== E3 UFM1-protein ligase 1 (UFL1) in Equus caballus [ENSECAP00000012728] ==

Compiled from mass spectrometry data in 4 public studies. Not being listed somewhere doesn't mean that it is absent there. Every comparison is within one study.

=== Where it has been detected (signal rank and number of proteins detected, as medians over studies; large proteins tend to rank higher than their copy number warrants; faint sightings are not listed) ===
• superficial digital flexor tendon | no. 1400 of 4600 (1 study)
• deep digital flexor tendon | no. 1400 of 3900 (1 study)
• common digital extensor tendon | no. 1400 of 3800 (1 study)
• articular cartilage | no. 1300 of 3000 (1 study)
• right ventricle | no. 1900 of 4600 (1 study)
• left ventricle | no. 1900 of 4500 (1 study)
• left atrium | no. 1900 of 4500 (1 study)
• myofibroblasts | no. 1700 of 3200 (1 study)
• right atrium | no. 2100 of 4800 (1 study)